Title: SERPINI1, Serpin family I member 1 in Chlorocebus sabaeus

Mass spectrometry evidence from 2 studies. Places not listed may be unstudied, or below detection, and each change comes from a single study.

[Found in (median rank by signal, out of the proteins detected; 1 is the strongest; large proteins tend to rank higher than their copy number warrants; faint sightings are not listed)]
Vero E6 cells: rank 2400 of 5100 (2 studies, 2000 to 2800)
Vero E6 cells (Chlorocebus sabaeus with Severe acute respiratory syndrome coronavirus 2): rank 2900 of 5200 (2 studies, 2800 to 3000)

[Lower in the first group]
Vero E6 African green monkey kidney cells | SARS-CoV-2 infection (24 h) vs mock | 1.4× (n=3)